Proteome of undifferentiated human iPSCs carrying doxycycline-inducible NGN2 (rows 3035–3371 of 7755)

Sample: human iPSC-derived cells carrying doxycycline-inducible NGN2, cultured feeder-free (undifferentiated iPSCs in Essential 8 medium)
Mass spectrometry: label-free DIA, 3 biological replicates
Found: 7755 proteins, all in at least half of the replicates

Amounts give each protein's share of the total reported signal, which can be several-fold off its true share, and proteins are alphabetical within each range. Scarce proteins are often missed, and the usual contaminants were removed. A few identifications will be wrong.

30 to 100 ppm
ABHD11 sn-1-specific diacylglycerol lipase ABHD11 [Q8NFV4]
ACBD6 Acyl-CoA-binding domain-containing protein 6 [Q9BR61]
ACOT8 Acyl-coenzyme A thioesterase 8 [O14734]
AGO2 Protein argonaute-2 [Q9UKV8]
ALG1 Chitobiosyldiphosphodolichol beta-mannosyltransferase [Q9BT22]
AMT Aminomethyltransferase, mitochondrial [P48728]
ARHGEF10 Rho guanine nucleotide exchange factor 10 [O15013]
ARHGEF7 Rho guanine nucleotide exchange factor 7 [Q14155]
ARIH2 E3 ubiquitin-protein ligase ARIH2 [O95376]
ASMTL Probable bifunctional dTTP/UTP pyrophosphatase/methyltransferase protein [O95671]
ATPAF1 ATP synthase mitochondrial F1 complex assembly factor 1 [Q5TC12]
ATRX Transcriptional regulator ATRX [P46100]
BCKDK Branched-chain alpha-ketoacid dehydrogenase kinase [O14874]
BNIP1 Vesicle transport protein SEC20 [Q12981]
BPNT1 3'(2'),5'-bisphosphate nucleotidase 1 [O95861]
BRAT1 Integrator complex assembly factor BRAT1 [Q6PJG6]
BRD2 Bromodomain-containing protein 2 [P25440]
BRWD3 Bromodomain and WD repeat-containing protein 3 [Q6RI45]
C2CD5 C2 domain-containing protein 5 [Q86YS7]
CAMKV CaM kinase-like vesicle-associated protein [Q8NCB2]
CAPG Macrophage-capping protein [P40121]
CBX2 Chromobox protein homolog 2 [Q14781]
CCDC25 Coiled-coil domain-containing protein 25 [Q86WR0]
CCDC43 Coiled-coil domain-containing protein 43 [Q96MW1]
CCDC50 Coiled-coil domain-containing protein 50 [Q8IVM0]
CDK13 Cyclin-dependent kinase 13 [Q14004]
CDKN2AIP CDKN2A-interacting protein [Q9NXV6]
CELF2 CUGBP Elav-like family member 2 [O95319]
CERS6 Ceramide synthase 6 [Q6ZMG9]
CLCC1 Chloride channel CLIC-like protein 1 [Q96S66]
CLPP ATP-dependent Clp protease proteolytic subunit, mitochondrial [Q16740]
CNNM3 Metal transporter CNNM3 [Q8NE01]
COQ8B Atypical kinase COQ8B, mitochondrial [Q96D53]
COX7A2L Cytochrome c oxidase subunit 7A2-like, mitochondrial [O14548]
CTCF Transcriptional repressor CTCF [P49711]
CYFIP2 Cytoplasmic FMR1-interacting protein 2 [Q96F07]
DAG1 Dystroglycan 1 [Q14118]
DBR1 Lariat debranching enzyme [Q9UK59]
DNAAF10 Dynein axonemal assembly factor 10 [Q96MX6]
DPM3 Dolichol-phosphate mannosyltransferase subunit 3 [Q9P2X0]
DYNLL2 Dynein light chain 2, cytoplasmic [Q96FJ2]
EFHD2 EF-hand domain-containing protein D2 [Q96C19]
EIF2B2 Translation initiation factor eIF2B subunit beta [P49770]
ELOA Elongin-A [Q14241]
EMC6 ER membrane protein complex subunit 6 [Q9BV81]
EPN3 Epsin-3 [Q9H201]
ERC1 ELKS/Rab6-interacting/CAST family member 1 [Q8IUD2]
ERCC2 General transcription and DNA repair factor IIH helicase subunit XPD [P18074]
ETHE1 Persulfide dioxygenase ETHE1, mitochondrial [O95571]
FANCD2 Fanconi anemia group D2 protein [Q9BXW9]
FCF1 rRNA-processing protein FCF1 homolog [Q9Y324]
FZD2 Frizzled-2 [Q14332]
GATD1 Glutamine amidotransferase-like class 1 domain-containing protein 1 [Q8NB37]
GCC2 GRIP and coiled-coil domain-containing protein 2 [Q8IWJ2]
GIPC1 PDZ domain-containing protein GIPC1 [O14908]
GOLGA5 Golgin subfamily A member 5 [Q8TBA6]
GOLGB1 Golgin subfamily B member 1 [Q14789]
GOLT1B Vesicle transport protein GOT1B [Q9Y3E0]
GOPC Golgi-associated PDZ and coiled-coil motif-containing protein [Q9HD26]
GOSR1 Golgi SNAP receptor complex member 1 [O95249]
HDDC2 5'-deoxynucleotidase HDDC2 [Q7Z4H3]
HEXIM1 Protein HEXIM1 [O94992]
HOMER1 Homer protein homolog 1 [Q86YM7]
HSD11B2 11-beta-hydroxysteroid dehydrogenase type 2 [P80365]
HSDL2 Hydroxysteroid dehydrogenase-like protein 2 [Q6YN16]
INTS1 Integrator complex subunit 1 [Q8N201]
ISCA2 Iron-sulfur cluster assembly 2 homolog, mitochondrial [Q86U28]
ISCU Iron-sulfur cluster assembly enzyme ISCU [Q9H1K1]
ITPR3 Inositol 1,4,5-trisphosphate-gated calcium channel ITPR3 [Q14573]
KEAP1 Kelch-like ECH-associated protein 1 [Q14145]
KHDRBS3 KH domain-containing, RNA-binding, signal transduction-associated protein 3 [O75525]
LAMTOR1 Ragulator complex protein LAMTOR1 [Q6IAA8]
LDLR Low-density lipoprotein receptor [P01130]
LGMN Legumain [Q99538]
MANBA Beta-mannosidase [O00462]
MAP7D3 MAP7 domain-containing protein 3 [Q8IWC1]
MAPK14 Mitogen-activated protein kinase 14 [Q16539]
MBD3 Methyl-CpG-binding domain protein 3 [O95983]
MCM3AP Germinal-center associated nuclear protein [O60318]
MEAF6 Chromatin modification-related protein MEAF6 [Q9HAF1]
MLF2 Myeloid leukemia factor 2 [Q15773]
MMTAG2 Multiple myeloma tumor-associated protein 2 [Q9BU76]
MON2 Protein MON2 homolog [Q7Z3U7]
MRPS14 Small ribosomal subunit protein uS14m [O60783]
NDUFV2 NADH dehydrogenase [ubiquinone] flavoprotein 2, mitochondrial [P19404]
NEK9 Serine/threonine-protein kinase Nek9 [Q8TD19]
NEU1 Sialidase-1 [Q99519]
NKRF NF-kappa-B-repressing factor [O15226]
NOL10 Nucleolar protein 10 [Q9BSC4]
NRF1 Nuclear respiratory factor 1 [Q16656]
NT5C 5'(3')-deoxyribonucleotidase, cytosolic type [Q8TCD5]
NUDCD2 NudC domain-containing protein 2 [Q8WVJ2]
NUDCD3 NudC domain-containing protein 3 [Q8IVD9]
ODR4 Protein odr-4 homolog [Q5SWX8]
OGFOD1 Prolyl 3-hydroxylase OGFOD1 [Q8N543]
PACSIN3 Protein kinase C and casein kinase substrate in neurons protein 3 [Q9UKS6]
PATZ1 POZ-, AT hook-, and zinc finger-containing protein 1 [Q9HBE1]
PCBP3 Poly(rC)-binding protein 3 [P57721]
PDZD11 PDZ domain-containing protein 11 [Q5EBL8]
PIK3R4 Phosphoinositide 3-kinase regulatory subunit 4 [Q99570]
PKN2 Serine/threonine-protein kinase N2 [Q16513]
PLGRKT Plasminogen receptor (KT) [Q9HBL7]
POLR1F DNA-directed RNA polymerase I subunit RPA43 [Q3B726]
POLR3B DNA-directed RNA polymerase III subunit RPC2 [Q9NW08]
PPCS Phosphopantothenate--cysteine ligase [Q9HAB8]
PPP1R18 Phostensin [Q6NYC8]
PRRC2B Protein PRRC2B [Q5JSZ5]
PSME3IP1 PSME3-interacting protein [Q9GZU8]
RAB11FIP1 Rab11 family-interacting protein 1 [Q6WKZ4]
RAB3GAP1 Rab3 GTPase-activating protein catalytic subunit [Q15042]
RAB4A Ras-related protein Rab-4A [P20338]
RAB8B Ras-related protein Rab-8B [Q92930]
RAD1 Cell cycle checkpoint protein RAD1 [O60671]
RAD18 E3 ubiquitin-protein ligase RAD18 [Q9NS91]
RALGAPB Ral GTPase-activating protein subunit beta [Q86X10]
RBFOX2 RNA binding protein fox-1 homolog 2 [O43251]
RBM15B Putative RNA-binding protein 15B [Q8NDT2]
ROCK1 Rho-associated protein kinase 1 [Q13464]
RPAP1 RNA polymerase II-associated protein 1 [Q9BWH6]
RPP30 Ribonuclease P protein subunit p30 [P78346]
RPS6KA1 Ribosomal protein S6 kinase alpha-1 [Q15418]
RRM2B Ribonucleoside-diphosphate reductase subunit M2 B [Q7LG56]
S100A13 Protein S100-A13 [Q99584]
SCAF11 Protein SCAF11 [Q99590]
SCAF4 SR-related and CTD-associated factor 4 [O95104]
SCAMP1 Secretory carrier-associated membrane protein 1 [O15126]
SKIC3 Superkiller complex protein 3 [Q6PGP7]
SLC27A3 Long-chain fatty acid transport protein 3 [Q5K4L6]
SLC30A1 Proton-coupled zinc antiporter SLC30A1 [Q9Y6M5]
SLTM SAFB-like transcription modulator [Q9NWH9]
SMAD2 Mothers against decapentaplegic homolog 2 [Q15796]
SNRNP27 U4/U6.U5 small nuclear ribonucleoprotein 27 kDa protein [Q8WVK2]
SNTB2 Beta-2-syntrophin [Q13425]
SOX21 Transcription factor SOX-21 [Q9Y651]
STX16 Syntaxin-16 [O14662]
STX18 Syntaxin-18 [Q9P2W9]
SYNGR2 Synaptogyrin-2 [O43760]
TACC3 Transforming acidic coiled-coil-containing protein 3 [Q9Y6A5]
TCEAL2 Transcription elongation factor A protein-like 2 [Q9H3H9]
TIMM21 Mitochondrial import inner membrane translocase subunit Tim21 [Q9BVV7]
TIMM29 Mitochondrial import inner membrane translocase subunit Tim29 [Q9BSF4]
TKFC Triokinase/FMN cyclase [Q3LXA3]
TMEM35B Transmembrane protein 35B [Q8NCS4]
TPMT Thiopurine S-methyltransferase [P51580]
TTI2 TELO2-interacting protein 2 [Q6NXR4]
TUSC3 Dolichyl-diphosphooligosaccharide--protein glycosyltransferase subunit TUSC3 [Q13454]
UBA5 Ubiquitin-like modifier-activating enzyme 5 [Q9GZZ9]
UBE2G2 Ubiquitin-conjugating enzyme E2 G2 [P60604]
UBE4B Ubiquitin conjugation factor E4 B [O95155]
UBL4A Ubiquitin-like protein 4A [P11441]
UCK2 Uridine-cytidine kinase 2 [Q9BZX2]
UPF3B Regulator of nonsense transcripts 3B [Q9BZI7]
USP3 Ubiquitin carboxyl-terminal hydrolase 3 [Q9Y6I4]
USP8 Ubiquitin carboxyl-terminal hydrolase 8 [P40818]
UTP11 Probable U3 small nucleolar RNA-associated protein 11 [Q9Y3A2]
VPS33A Vacuolar protein sorting-associated protein 33A [Q96AX1]
VTI1B Vesicle transport through interaction with t-SNAREs homolog 1B [Q9UEU0]
WAC WW domain-containing adapter protein with coiled-coil [Q9BTA9]
WIZ Protein Wiz [O95785]
YME1L1 ATP-dependent zinc metalloprotease YME1L1 [Q96TA2]
ZC3H7B Zinc finger CCCH domain-containing protein 7B [Q9UGR2]
ZC3HC1 Zinc finger C3HC-type protein 1 [Q86WB0]
ZCCHC8 Zinc finger CCHC domain-containing protein 8 [Q6NZY4]
ZFAND6 AN1-type zinc finger protein 6 [Q6FIF0]
ZNF787 Zinc finger protein 787 [Q6DD87]

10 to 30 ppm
ABCB7 Iron-sulfur clusters transporter ABCB7, mitochondrial [O75027]
AGFG1 Arf-GAP domain and FG repeat-containing protein 1 [P52594]
AK6 Adenylate kinase isoenzyme 6 [Q9Y3D8]
ANKLE2 Ankyrin repeat and LEM domain-containing protein 2 [Q86XL3]
ANKZF1 tRNA endonuclease ANKZF1 [Q9H8Y5]
AP3S1 AP-3 complex subunit sigma-1 [Q92572]
ARFIP2 Arfaptin-2 [P53365]
ARMC10 Armadillo repeat-containing protein 10 [Q8N2F6]
ASPSCR1 Tether containing UBX domain for GLUT4 [Q9BZE9]
ATP6V0A1 V-type proton ATPase 116 kDa subunit a 1 [Q93050]
BCKDHA 2-oxoisovalerate dehydrogenase subunit alpha, mitochondrial [P12694]
BEND3 BEN domain-containing protein 3 [Q5T5X7]
C1orf122 Uncharacterized protein C1orf122 [Q6ZSJ8]
CAPN2 Calpain-2 catalytic subunit [P17655]
CAPN5 Calpain-5 [O15484]
CARNMT1 Carnosine N-methyltransferase [Q8N4J0]
CCDC134 Coiled-coil domain-containing protein 134 [Q9H6E4]
CD46 Membrane cofactor protein [P15529]
CD47 Leukocyte surface antigen CD47 [Q08722]
CHMP7 Charged multivesicular body protein 7 [Q8WUX9]
CIAO2A Cytosolic iron-sulfur assembly component 2A [Q9H5X1]
CIT Citron Rho-interacting kinase [O14578]
CMC2 COX assembly mitochondrial protein 2 homolog [Q9NRP2]
COQ5 2-methoxy-6-polyprenyl-1,4-benzoquinol methylase, mitochondrial [Q5HYK3]
CORO2A Coronin-2A [Q92828]
CREB1 Cyclic AMP-responsive element-binding protein 1 [P16220]
CYB5B Cytochrome b5 type B [O43169]
DBNL Drebrin-like protein [Q9UJU6]
DCUN1D1 DCN1-like protein 1 [Q96GG9]
DDX28 Probable ATP-dependent RNA helicase DDX28 [Q9NUL7]
DDX51 ATP-dependent RNA helicase DDX51 [Q8N8A6]
DTD1 D-aminoacyl-tRNA deacylase 1 [Q8TEA8]
EIF2D Eukaryotic translation initiation factor 2D [P41214]
EIF4E2 Eukaryotic translation initiation factor 4E type 2 [O60573]
EPB41L5 Band 4.1-like protein 5 [Q9HCM4]
EPS15 Epidermal growth factor receptor substrate 15 [P42566]
ERI3 ERI1 exoribonuclease 3 [O43414]
EXOC1 Exocyst complex component 1 [Q9NV70]
EXOC2 Exocyst complex component 2 [Q96KP1]
FAM114A2 Protein FAM114A2 [Q9NRY5]
FAM120A Constitutive coactivator of PPAR-gamma-like protein 1 [Q9NZB2]
FAM210A Protein FAM210A [Q96ND0]
FDXR NADPH:adrenodoxin oxidoreductase, mitochondrial [P22570]
GGT1 Glutathione hydrolase 1 proenzyme [P19440]
GLB1 Beta-galactosidase [P16278]
GMPR2 GMP reductase 2 [Q9P2T1]
GNL3L Guanine nucleotide-binding protein-like 3-like protein [Q9NVN8]
GPT2 Alanine aminotransferase 2 [Q8TD30]
GPX8 Probable glutathione peroxidase 8 [Q8TED1]
GRK2 Beta-adrenergic receptor kinase 1 [P25098]
GSK3A Glycogen synthase kinase-3 alpha [P49840]
GSTK1 Glutathione S-transferase kappa 1 [Q9Y2Q3]
GTF2B Transcription initiation factor IIB [Q00403]
GTF2E2 Transcription initiation factor IIE subunit beta [P29084]
GULP1 PTB domain-containing engulfment adapter protein 1 [Q9UBP9]
H3-7 Histone H3-7 [Q5TEC6]
HS2ST1 Heparan sulfate 2-O-sulfotransferase 1 [Q7LGA3]
HVCN1 Voltage-gated hydrogen channel 1 [Q96D96]
IGF1R Insulin-like growth factor 1 receptor [P08069]
INTS10 Integrator complex subunit 10 [Q9NVR2]
INTS13 Integrator complex subunit 13 [Q9NVM9]
IQSEC1 IQ motif and SEC7 domain-containing protein 1 [Q6DN90]
KAT7 Histone acetyltransferase KAT7 [O95251]
KIDINS220 Kinase D-interacting substrate of 220 kDa [Q9ULH0]
KIFC1 Kinesin-like protein KIFC1 [Q9BW19]
LARP4B La-related protein 4B [Q92615]
MAP3K4 Mitogen-activated protein kinase kinase kinase 4 [Q9Y6R4]
MIA2 Melanoma inhibitory activity protein 2 [Q96PC5]
MMAB Corrinoid adenosyltransferase MMAB [Q96EY8]
MORF4L1 Mortality factor 4-like protein 1 [Q9UBU8]
MPHOSPH8 M-phase phosphoprotein 8 [Q99549]
MPZL1 Myelin protein zero-like protein 1 [O95297]
MRI1 Methylthioribose-1-phosphate isomerase [Q9BV20]
MRPL20 Large ribosomal subunit protein bL20m [Q9BYC9]
MRPL55 Large ribosomal subunit protein mL55 [Q7Z7F7]
MRPS30 Large ribosomal subunit protein mL65 [Q9NP92]
MSI1 RNA-binding protein Musashi homolog 1 [O43347]
MTCL1 Microtubule cross-linking factor 1 [Q9Y4B5]
MTG1 Mitochondrial ribosome-associated GTPase 1 [Q9BT17]
NAA35 N-alpha-acetyltransferase 35, NatC auxiliary subunit [Q5VZE5]
NCAPG2 Condensin-2 complex subunit G2 [Q86XI2]
NELFB Negative elongation factor B [Q8WX92]
NENF Neudesin [Q9UMX5]
NME7 Nucleoside diphosphate kinase homolog 7 [Q9Y5B8]
NOSIP Nitric oxide synthase-interacting protein [Q9Y314]
NT5DC1 5'-nucleotidase domain-containing protein 1 [Q5TFE4]
NUDT4 Diphosphoinositol polyphosphate phosphohydrolase 2 [Q9NZJ9]
NUP58 Nucleoporin p58/p45 [Q9BVL2]
OXSR1 Serine/threonine-protein kinase OSR1 [O95747]
PDIA5 Protein disulfide-isomerase A5 [Q14554]
PFKFB2 6-phosphofructo-2-kinase/fructose-2,6-bisphosphatase 2 [O60825]
PHC1 Polyhomeotic-like protein 1 [P78364]
PIGK GPI-anchor transamidase [Q92643]
PINX1 PIN2/TERF1-interacting telomerase inhibitor 1 [Q96BK5]
PLEKHF1 Pleckstrin homology domain-containing family F member 1 [Q96S99]
PLSCR1 Phospholipid scramblase 1 [O15162]
POLR2H DNA-directed RNA polymerases I, II, and III subunit RPABC3 [P52434]
POLR3G DNA-directed RNA polymerase III subunit RPC7 [O15318]
PPP1R10 Serine/threonine-protein phosphatase 1 regulatory subunit 10 [Q96QC0]
PRKAA1 5'-AMP-activated protein kinase catalytic subunit alpha-1 [Q13131]
PSMD9 26S proteasome non-ATPase regulatory subunit 9 [O00233]
PTBP3 Polypyrimidine tract-binding protein 3 [O95758]
PTGFRN Prostaglandin F2 receptor negative regulator [Q9P2B2]
PXN Paxillin [P49023]
PYCR3 Pyrroline-5-carboxylate reductase 3 [Q53H96]
QSOX2 Sulfhydryl oxidase 2 [Q6ZRP7]
RAB3D Ras-related protein Rab-3D [O95716]
RAB43 Ras-related protein Rab-43 [Q86YS6]
RAD23A UV excision repair protein RAD23 homolog A [P54725]
RBM47 RNA-binding protein 47 [A0AV96]
RBM5 RNA-binding protein 5 [P52756]
RDH14 Retinol dehydrogenase 14 [Q9HBH5]
RFT1 Man(5)GlcNAc(2)-PP-dolichol translocation protein RFT1 [Q96AA3]
RHOG Rho-related GTP-binding protein RhoG [P84095]
RNF126 E3 ubiquitin-protein ligase RNF126 [Q9BV68]
RPP38 Ribonuclease P protein subunit p38 [P78345]
RPS6KA3 Ribosomal protein S6 kinase alpha-3 [P51812]
RSL24D1 Probable ribosome biogenesis protein RLP24 [Q9UHA3]
SALL3 Sal-like protein 3 [Q9BXA9]
SCARB2 Lysosome membrane protein 2 [Q14108]
SCPEP1 Retinoid-inducible serine carboxypeptidase [Q9HB40]
SDHD Succinate dehydrogenase [ubiquinone] cytochrome b small subunit, mitochondrial [O14521]
SEC24B Protein transport protein Sec24B [O95487]
SH3BP1 SH3 domain-binding protein 1 [Q9Y3L3]
SKA1 SKA complex subunit 1 [Q96BD8]
SLC12A9 Solute carrier family 12 member 9 [Q9BXP2]
SLC16A2 Monocarboxylate transporter 8 [P36021]
SLC25A29 Mitochondrial basic amino acids transporter [Q8N8R3]
SNAP29 Synaptosomal-associated protein 29 [O95721]
SORL1 Sortilin-related receptor [Q92673]
SPIN1 Spindlin-1 [Q9Y657]
SQSTM1 Sequestosome-1 [Q13501]
SRFBP1 Serum response factor-binding protein 1 [Q8NEF9]
SSBP2 Single-stranded DNA-binding protein 2 [P81877]
STK39 STE20/SPS1-related proline-alanine-rich protein kinase [Q9UEW8]
STRN3 Striatin-3 [Q13033]
STXBP3 Syntaxin-binding protein 3 [O00186]
SUOX Sulfite oxidase, mitochondrial [P51687]
SV2A Synaptic vesicle glycoprotein 2A [Q7L0J3]
TAF6 Transcription initiation factor TFIID subunit 6 [P49848]
TAX1BP3 Tax1-binding protein 3 [O14907]
TBC1D5 TBC1 domain family member 5 [Q92609]
TBL2 Transducin beta-like protein 2 [Q9Y4P3]
TFB2M Dimethyladenosine transferase 2, mitochondrial [Q9H5Q4]
TIMM17B Mitochondrial import inner membrane translocase subunit Tim17-B [O60830]
TLE3 Transducin-like enhancer protein 3 [Q04726]
TMEM209 Transmembrane protein 209 [Q96SK2]
TMEM256 Transmembrane protein 256 [Q8N2U0]
TP53BP2 Apoptosis-stimulating of p53 protein 2 [Q13625]
TRA2A Transformer-2 protein homolog alpha [Q13595]
TRIM25 E3 ubiquitin/ISG15 ligase TRIM25 [Q14258]
TYMS Thymidylate synthase [P04818]
UBE4A Ubiquitin conjugation factor E4 A [Q14139]
UBN2 Ubinuclein-2 [Q6ZU65]
UBQLN2 Ubiquilin-2 [Q9UHD9]
UBR7 Putative E3 ubiquitin-protein ligase UBR7 [Q8N806]
UHRF2 E3 ubiquitin-protein ligase UHRF2 [Q96PU4]
USF1 Upstream stimulatory factor 1 [P22415]
VARS2 Valine--tRNA ligase, mitochondrial [Q5ST30]
VPS16 Vacuolar protein sorting-associated protein 16 homolog [Q9H269]
VPS28 Vacuolar protein sorting-associated protein 28 homolog [Q9UK41]
VPS33B Vacuolar protein sorting-associated protein 33B [Q9H267]
VPS51 Vacuolar protein sorting-associated protein 51 homolog [Q9UID3]
WDR19 WD repeat-containing protein 19 [Q8NEZ3]
WDR48 WD repeat-containing protein 48 [Q8TAF3]
ZC3H13 Zinc finger CCCH domain-containing protein 13 [Q5T200]
ZC3H4 Zinc finger CCCH domain-containing protein 4 [Q9UPT8]
ZC3H7A Zinc finger CCCH domain-containing protein 7A [Q8IWR0]
ZDHHC13 Palmitoyltransferase ZDHHC13 [Q8IUH4]
ZNF598 E3 ubiquitin-protein ligase ZNF598 [Q86UK7]
ZNF622 Cytoplasmic 60S subunit biogenesis factor ZNF622 [Q969S3]
ZNRF1 E3 ubiquitin-protein ligase ZNRF1 [Q8ND25]